# Bos taurus Programmed cell death protein 4 (PDCD4)

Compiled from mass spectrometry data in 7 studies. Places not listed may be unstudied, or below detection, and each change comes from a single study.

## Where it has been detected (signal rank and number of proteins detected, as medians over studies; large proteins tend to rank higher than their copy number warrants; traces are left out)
- arcuate nucleus	no. 580 of 4300 (1 study)
- submandibular gland	no. 540 of 3100 (1 study)
- testis	no. 1100 of 4400 (1 study)
- anterior pituitary	no. 1200 of 3800 (1 study)
- rumen epithelium	no. 1800 of 3000 (1 study)
- myoblasts	no. 2300 of 4800 (1 study)
- kidney	no. 2500 of 5200 (1 study)